# Skin phosphatidylcholine and phosphatidylinositol species in Scd1-defective versus wild-type mice

Stearoyl-CoA desaturase 1 (SCD1) makes palmitoleate (16:1) and oleate (18:1) and is abundant in skin. Mice homozygous for the Scd1 ab-2J (asebia) allele lack functional enzyme. Skin from 6-week-old male mutant and wild-type mice was analysed by targeted LC-MS/MS for phosphatidylcholine (PC) and phosphatidylinositol (PI) species.

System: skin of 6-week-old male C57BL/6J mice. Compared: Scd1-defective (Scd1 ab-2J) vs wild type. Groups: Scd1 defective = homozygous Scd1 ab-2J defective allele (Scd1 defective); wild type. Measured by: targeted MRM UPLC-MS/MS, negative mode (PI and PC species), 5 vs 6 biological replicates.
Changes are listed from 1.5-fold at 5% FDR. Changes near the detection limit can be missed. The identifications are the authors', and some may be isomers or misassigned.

Of 44 compounds compared, 9 were higher and 15 lower in “Scd1 defective” than in “wild type”.

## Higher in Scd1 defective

| compound | fold | consistent replicates | q |
| --- | --- | --- | --- |
| PI 16:0_18:2 | 2.8-fold | 5/5 | 4e-08 |
| PC 18:0_22:5 | 2.4-fold | 5/5 | 4e-07 |
| PC 18:0_18:2 | 2.3-fold | 5/5 | 9e-09 |
| PC 18:0_22:6 | 2.2-fold | 5/5 | 4e-06 |
| PI 18:0_18:2 | 2-fold | 5/5 | 2e-08 |
| PI 18:0_22:5 | 2-fold | 5/5 | 4e-06 |
| PI 16:0_20:3 | 1.8-fold | 5/5 | 3e-05 |
| PI 18:0_22:6 | 1.7-fold | 5/5 | 3e-05 |
| PC 16:0_18:2 | 1.6-fold | 5/5 | 3e-07 |

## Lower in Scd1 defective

| metabolite | fold | consistent replicates | q |
| --- | --- | --- | --- |
| PI 16:1_18:1 | 13-fold | 5/5 | 3e-08 |
| PC 18:1_22:4 | 6.3-fold | 5/5 | 1e-08 |
| PC 16:1_20:4 | 5.4-fold | 5/5 | 4e-10 |
| PI 18:1_22:4 | 5.1-fold | 5/5 | 9e-09 |
| PC 18:1_18:1 | 3.3-fold | 5/5 | 1e-06 |
| PC 18:1_20:4 | 3.1-fold | 5/5 | 4e-08 |
| PI 18:1_18:1 | 3.1-fold | 5/5 | 2e-06 |
| PC 16:0_22:4 | 3.1-fold | 5/5 | 2e-08 |
| PC 16:1_18:1 | 2.7-fold | 5/5 | 3e-05 |
| PI 18:0_18:1 | 2.2-fold | 5/5 | 4e-08 |
| PC 16:0_20:4 | 2.1-fold | 5/5 | 1e-07 |
| PI 18:1_20:4 | 2.1-fold | 5/5 | 4e-08 |
| PC 18:1_20:3 | 1.9-fold | 5/5 | 4e-07 |
| PC 18:0_22:4 | 1.8-fold | 5/5 | 3e-05 |
| PI 18:0_22:4 | 1.8-fold | 5/5 | 2e-06 |

PI 16:1_18:1 shows the largest drop (13.3-fold), and other species carrying 16:1 or 18:1 also fall. Species with linoleate, 22:5 or 22:6 chains rise, such as PI 16:0_18:2 (up 2.8-fold). Asebia skin has underdeveloped sebaceous glands, so part of the difference may reflect altered skin structure as well as the missing enzyme.